Title: aqp-11 – AQuaPorin or aquaglyceroporin related, Caenorhabditis elegans

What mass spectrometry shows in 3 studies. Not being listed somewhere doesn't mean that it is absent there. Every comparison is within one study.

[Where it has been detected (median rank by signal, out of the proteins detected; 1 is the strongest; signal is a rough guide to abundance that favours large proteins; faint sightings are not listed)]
* whole organism — no. 2000 of 5300 (1 study)
* whole body — no. 3300 of 4900 (2 studies, 3200 to 3300)

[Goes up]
* tif-1A RNAi vs control RNAi at adult day 12 [whole adult Caenorhabditis elegans worms fed E. coli HT115]: 4.2× (n=5)